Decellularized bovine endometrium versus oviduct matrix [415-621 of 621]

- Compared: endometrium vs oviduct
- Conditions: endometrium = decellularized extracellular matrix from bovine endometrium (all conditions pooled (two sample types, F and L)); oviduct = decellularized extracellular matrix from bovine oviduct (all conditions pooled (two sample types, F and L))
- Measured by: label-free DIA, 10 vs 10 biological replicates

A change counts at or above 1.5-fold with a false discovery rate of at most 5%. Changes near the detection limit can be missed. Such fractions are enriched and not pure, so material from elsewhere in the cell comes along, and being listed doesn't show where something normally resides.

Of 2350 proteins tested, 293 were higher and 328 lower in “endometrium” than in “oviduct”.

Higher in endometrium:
Gene,Protein,Fold change,Consistent replicates
CFI,Complement factor I,1.8-fold,10/10
CCAR1,Cell division cycle and apoptosis regulator 1,1.8-fold,8/10
GPSM1,G protein signaling modulator 1,1.8-fold,10/10
SF3A3,Splicing factor 3a subunit 3,1.8-fold,9/9
HNRNPH1,Heteroous nuclear ribonucleoprotein H1,1.7-fold,9/10
P4HA2,Procollagen-proline 4-dioxygenase,1.7-fold,8/9
NCOA5,Nuclear receptor coactivator 5,1.7-fold,10/10
GRWD1,Glutamate-rich WD repeat-containing protein 1,1.7-fold,10/10
RAE1,mRNA export factor,1.7-fold,10/10
SMARCE1,SMARCE1 protein,1.7-fold,9/9
PSMB10,Proteasome subunit beta type-10,1.7-fold,8/10
POLR2C,DNA-directed RNA polymerase II subunit RPB3,1.7-fold,9/10
GRIPAP1,GRIP1 associated protein 1,1.7-fold,9/10
CSNK2B,Casein kinase II subunit beta,1.7-fold,10/10
DDX17,RNA helicase,1.7-fold,10/10
CPSF2,Cleavage and polyadenylation specificity factor subunit 2,1.7-fold,6/8
CHD4,DNA helicase,1.7-fold,10/10
TIAL1,TIA1 cytotoxic granule associated RNA binding protein like 1,1.7-fold,8/9
S100A11,Protein S100,1.7-fold,7/10
SORBS2,Uncharacterized protein,1.7-fold,8/9
POLR2H,"DNA-directed RNA polymerases I, II, and III subunit RPABC3",1.7-fold,9/10
SERPINF1,Pigment epithelium-derived factor,1.7-fold,8/10
ASH2L,"ASH2 like, histone lysine methyltransferase complex subunit",1.7-fold,10/10
U2AF1,Splicing factor U2AF 35 kDa subunit,1.7-fold,9/10
CFB,Complement factor B,1.7-fold,9/10
OXCT1,Succinyl-CoA:3-ketoacid-coenzyme A transferase,1.7-fold,9/10
DAZAP1,DAZ associated protein 1,1.7-fold,9/10
CTSD,Cathepsin D,1.7-fold,9/10
KHSRP,KH-type splicing regulatory protein,1.7-fold,9/10
VIM,Vimentin,1.7-fold,10/10
NAPA,Alpha-soluble NSF attachment protein,1.7-fold,9/9
MED22,Mediator of RNA polymerase II transcription subunit 22,1.7-fold,9/10
G3BP1,Ras GTPase-activating protein-binding protein 1,1.7-fold,10/10
FSCN1,Fascin,1.7-fold,9/10
TLN2,Talin 2,1.7-fold,10/10
BORCS7,BLOC-1-related complex subunit 7,1.7-fold,8/8
PARP1,Poly [ADP-ribose] polymerase 1,1.6-fold,10/10
PPIL4,Peptidyl-prolyl cis-trans isomerase,1.6-fold,6/6
C9,Complement component C9,1.6-fold,9/10
RABEP2,Rab GTPase-binding effector protein 2,1.6-fold,9/10
ADD1,Adducin 1,1.6-fold,9/10
MATR3,Matrin 3,1.6-fold,10/10
C1S,Complement C1s subcomponent,1.6-fold,8/8
GTPBP1,GTP-binding protein 1,1.6-fold,7/7
AFDN,"Afadin, adherens junction formation factor",1.6-fold,6/6
PUF60,Poly(U)-binding-splicing factor PUF60,1.6-fold,10/10
TOR1AIP1,Torsin-1A-interacting protein 1,1.6-fold,8/8
RBM39,RNA binding motif protein 39,1.6-fold,8/9
ACADS,"Short-chain specific acyl-CoA dehydrogenase, mitochondrial",1.6-fold,9/10
TARDBP,TAR DNA-binding protein 43,1.6-fold,8/10
TXLNA,Taxilin alpha,1.6-fold,9/9
IGK,IGK protein,1.6-fold,10/10
MBNL1,Muscleblind like splicing regulator 1,1.6-fold,10/10
HDAC2,Histone deacetylase 2,1.6-fold,9/9
A0A6B9SDY7,Ig lamda chain variable region,1.6-fold,5/5
SRSF10,FUS interacting protein (Serine/arginine-rich) 1,1.6-fold,10/10
TBL1XR1,TBL1X receptor 1,1.6-fold,9/10
EIF2A,Eukaryotic translation initiation factor 2A,1.6-fold,6/7
DTYMK,dTMP kinase,1.6-fold,10/10
STRN,Striatin,1.6-fold,8/10
PRPF31,Pre-mRNA-processing factor 31,1.6-fold,7/7
HMGB2,High mobility group protein B2,1.6-fold,7/7
CGN,Cingulin,1.6-fold,7/9
SEC31A,"SEC31 homolog A, COPII coat complex component",1.6-fold,10/10
WDR5,WD repeat-containing protein 5,1.6-fold,10/10
SERPINA10,SERPINA10 protein,1.6-fold,7/8
SF3B3,Splicing factor 3B subunit 3,1.6-fold,10/10
LSM7,"LSM7 homolog, U6 small nuclear RNA and mRNA degradation associated",1.6-fold,10/10
SMARCC2,"SWI/SNF related, matrix associated, actin dependent regulator of chromatin subfamily c member 2",1.6-fold,10/10
PALM2,Paralemmin 2,1.6-fold,10/10
PSPC1,Paraspeckle component 1,1.6-fold,9/10
TRMT61A,tRNA (adenine(58)-N(1))-methyltransferase catalytic subunit TRMT61A,1.6-fold,9/10
RNF20,E3 ubiquitin-protein ligase BRE1A,1.6-fold,8/8
SCFD1,Sec1 family domain containing 1,1.6-fold,5/5
SNRPE,Small nuclear ribonucleoprotein E,1.6-fold,10/10
KHDRBS1,"KH RNA binding domain containing, signal transduction associated 1",1.6-fold,10/10
IGFBP7,IGFBP7 protein,1.6-fold,7/7
HNRNPUL2,Heteroous nuclear ribonucleoprotein U like 2,1.6-fold,8/10
ADD3,Adducin 3,1.6-fold,10/10
CPSF3,Cleavage and polyadenylation specificity factor subunit 3,1.5-fold,7/7
HPX,Hemopexin,1.5-fold,8/9
SEC23A,Protein transport protein Sec23A,1.5-fold,10/10
SPAG9,Sperm associated antigen 9,1.5-fold,8/8
HSPA2,Heat shock-related 70 kDa protein 2,1.5-fold,10/10
CPNE1,Copine-1,1.5-fold,10/10
RPRD1B,Regulation of nuclear pre-mRNA domain containing 1B,1.5-fold,7/8
PCOLCE,Procollagen C-endopeptidase enhancer,1.5-fold,6/7
HNRNPD,Heteroous nuclear ribonucleoprotein D,1.5-fold,10/10
HNRNPA2B1,Heterogeneous nuclear ribonucleoproteins A2/B1,1.5-fold,9/10
A0A3Q1LPG0,Ig-like domain-containing protein,1.5-fold,9/10
HNRNPL,Heteroous nuclear ribonucleoprotein L,1.5-fold,10/10

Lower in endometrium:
Symbol,Protein,Fold change,Consistent replicates
TGFB1I1,Transforming growth factor beta-1-induced transcript 1 protein,2-fold,10/10
PDXK,Pyridoxal kinase,2-fold,8/10
HSP90AA1,Heat shock protein HSP 90-alpha,2-fold,9/10
ALDH1A1,Aldehyde dehydrogenase 1A1,2-fold,5/6
DBT,"Lipoamide acyltransferase component of branched-chain alpha-keto acid dehydrogenase complex, mitochondrial",2-fold,9/9
EMILIN3,Elastin microfibril interfacer 3,2-fold,8/9
CLTC,Clathrin heavy chain 1,2-fold,9/10
DARS1,"Aspartate--tRNA ligase, cytoplasmic",2-fold,9/9
MEIS1,Meis homeobox 1,2-fold,8/8
ITGA3,Integrin alpha-3,2-fold,8/8
ILK,Scaffold protein ILK,2-fold,10/10
HSPA1B/HSPA1A,Heat shock 70 kDa protein 1B,2-fold,10/10
SLC25A6,ADP/ATP translocase 3,1.9-fold,9/9
RANBP1,Ran-specific GTPase-activating protein,1.9-fold,3/3
TPM1,Tropomyosin alpha-1 chain,1.9-fold,10/10
COL4A5,Collagen type IV alpha 5 chain,1.9-fold,10/10
OLFML1,Olfactomedin like 1,1.9-fold,9/10
TXN,Thioredoxin,1.9-fold,7/8
CNN2,Calponin-2,1.9-fold,5/6
IMPDH1,Inosine-5'-monophosphate dehydrogenase 1,1.9-fold,8/8
PRDX1,Peroxiredoxin-1,1.9-fold,10/10
TMOD1,Tropomodulin-1,1.9-fold,7/7
PFN2,Profilin-2,1.9-fold,10/10
COL6A3,Collagen type VI alpha 3 chain,1.9-fold,9/10
CSTB,Cystatin-B,1.9-fold,6/6
ATP2A2,Calcium-transporting ATPase,1.9-fold,6/6
HSPA6,Heat shock protein family A (Hsp70) member 6,1.9-fold,10/10
RAB23,"RAB23, member RAS onco family",1.9-fold,7/8
TIMM13,Mitochondrial import inner membrane translocase subunit,1.9-fold,9/9
RRAS,RAS related,1.9-fold,10/10
TWF1,Twinfilin-1,1.9-fold,6/6
RPL13A,Large ribosomal subunit protein uL13,1.9-fold,6/7
CETN2,Centrin-2,1.8-fold,10/10
AK4,"Adenylate kinase 4, mitochondrial",1.8-fold,5/5
PRKAR1A,cAMP-dependent protein kinase type I-alpha regulatory subunit,1.8-fold,8/8
ITGB1,Integrin beta-1,1.8-fold,9/10
FHL1,Four and a half LIM domains 1,1.8-fold,10/10
GPHN,Gephyrin,1.8-fold,9/9
SVEP1,"Sushi, von Willebrand factor type A, EGF and pentraxin domain containing 1",1.8-fold,3/3
STRAP,Serine-threonine kinase receptor-associated protein,1.8-fold,8/8
CRIP2,Cysteine-rich protein 2,1.8-fold,9/9
SERPINB6,Serpin B6,1.8-fold,4/4
COX4I1,"Cytochrome c oxidase subunit 4 isoform 1, mitochondrial",1.8-fold,9/9
NME7,Nucleoside diphosphate kinase homolog 7,1.8-fold,9/9
RAB35,RAB35 protein,1.8-fold,7/7
WDR1,WD repeat-containing protein 1,1.8-fold,8/8
GPX1,Glutathione peroxidase 1,1.8-fold,10/10
G6PD,Glucose-6-phosphate 1-dehydrogenase,1.8-fold,9/10
RPS15A,Small ribosomal subunit protein uS8,1.8-fold,6/7
NUBP2,Cytosolic Fe-S cluster assembly factor NUBP2,1.8-fold,9/9
VDAC3,Non-selective voltage-gated ion channel VDAC3,1.8-fold,8/8
NUDCD2,NudC domain containing 2,1.8-fold,9/10
ACTN4,Alpha-actinin-4,1.8-fold,10/10
EHD1,EH domain-containing protein 1,1.8-fold,9/9
COX7A2,"Cytochrome c oxidase subunit 7A2, mitochondrial",1.8-fold,9/10
CD5L,CD5 molecule like,1.8-fold,10/10
CACYBP,Calcyclin-binding protein,1.8-fold,10/10
EFEMP2,EGF containing fibulin extracellular matrix protein 2,1.8-fold,7/9
UBE2D2,Ubiquitin-conjugating enzyme E2 D2,1.7-fold,6/6
PPP1R12C,Protein phosphatase 1 regulatory subunit 12C,1.7-fold,5/6
PDIA6,Protein disulfide-isomerase A6,1.7-fold,9/10
CRYAB,Alpha-crystallin B chain,1.7-fold,9/10
AHSA1,"AHA1, activator of heat shock 90kDa protein ATPase homolog 1 (Yeast)",1.7-fold,5/6
HYOU1,Hypoxia up-regulated 1,1.7-fold,9/10
DLAT,Dihydrolipoyllysine-residue acetyltransferase component of pyruvate dehydrogenase complex,1.7-fold,9/9
HSPG2,Heparan sulfate proteoglycan 2,1.7-fold,10/10
PRDX6,Peroxiredoxin-6,1.7-fold,9/9
SLC25A3,Solute carrier family 25 member 3,1.7-fold,8/8
RAB10,RAB10 protein,1.7-fold,8/8
CLIC1,Chloride intracellular channel protein 1,1.7-fold,7/7
AGRN,Agrin,1.7-fold,9/9
PDLIM1,PDZ and LIM domain protein 1,1.7-fold,10/10
MAP1B,Microtubule associated protein 1B,1.7-fold,10/10
JUP,Junction plakoglobin,1.7-fold,6/6
WARS1,"Tryptophan--tRNA ligase, cytoplasmic",1.7-fold,7/7
AARSD1,Alanyl-tRNA editing protein Aarsd1,1.6-fold,7/7
ABI2,Abl interactor 2,1.6-fold,9/9
GCDH,"Glutaryl-CoA dehydrogenase, mitochondrial",1.6-fold,8/9
RABL3,Rab-like protein 3,1.6-fold,10/10
TCP1,T-complex protein 1 subunit alpha,1.6-fold,10/10
ACAT2,Acetyl-CoA acetyltransferase 2,1.6-fold,5/5
AOX1,Aldehyde oxidase 1,1.6-fold,7/8
CNBP,CCHC-type zinc finger nucleic acid binding protein,1.6-fold,7/8
RNH1,Ribonuclease inhibitor,1.6-fold,10/10
CAPZA2,F-actin-capping protein subunit alpha-2,1.6-fold,10/10
CRYZ,Zeta-crystallin,1.6-fold,7/8
UGDH,UDP-glucose 6-dehydrogenase,1.6-fold,7/8
VWA1,von Willebrand factor A domain-containing protein 1,1.6-fold,9/10
SH3GLB2,Endophilin-B2,1.6-fold,8/9
HSP90AB1,Heat shock protein HSP 90-beta,1.6-fold,8/10
CAT,Catalase,1.6-fold,10/10
PDCD6IP,Programmed cell death 6 interacting protein,1.6-fold,8/9
TUBB4B,Tubulin beta-4B chain,1.6-fold,10/10
GSTP1,Glutathione S-transferase P,1.6-fold,8/9
CNP,"2',3'-cyclic-nucleotide 3'-phosphodiesterase",1.6-fold,5/5
MAPRE1,Microtubule-associated protein RP/EB family member 1,1.6-fold,10/10
MAPRE3,Microtubule associated protein RP/EB family member 3,1.6-fold,10/10
RSU1,Ras suppressor protein 1,1.6-fold,7/10
STK25,Serine/threonine-protein kinase 25,1.6-fold,6/6
SERPINC1,Antithrombin-III,1.6-fold,9/10
CAMK2B,Calcium/calmodulin-dependent protein kinase type II subunit beta,1.5-fold,10/10
DBNL,Drebrin-like protein,1.5-fold,10/10
CAPZB,F-actin-capping protein subunit beta,1.5-fold,10/10
CORO1C,Coronin,1.5-fold,9/10
LASP1,LIM and SH3 domain protein 1,1.5-fold,10/10
TIMM8A,Mitochondrial import inner membrane translocase subunit Tim8 A,1.5-fold,9/9
TUBA4A,Tubulin alpha-4A chain,1.5-fold,9/10
PURA,Purine rich element binding protein A,1.5-fold,10/10
GOLGB1,Golgin B1,1.5-fold,9/10
GNA11,Guanine nucleotide-binding protein subunit alpha-11,1.5-fold,7/7
FKBP2,Peptidyl-prolyl cis-trans isomerase FKBP2,1.5-fold,7/9
AKR7A2,Aldo-keto reductase family 7 member A2,1.5-fold,7/7
SUCLA2,"Succinate--CoA ligase [ADP-forming] subunit beta, mitochondrial",1.5-fold,10/10
DNM1L,Dynamin-1-like protein,1.5-fold,7/7
PDLIM5,PDZ and LIM domain 5,1.5-fold,9/10
IMMT,MICOS complex subunit MIC60,1.5-fold,10/10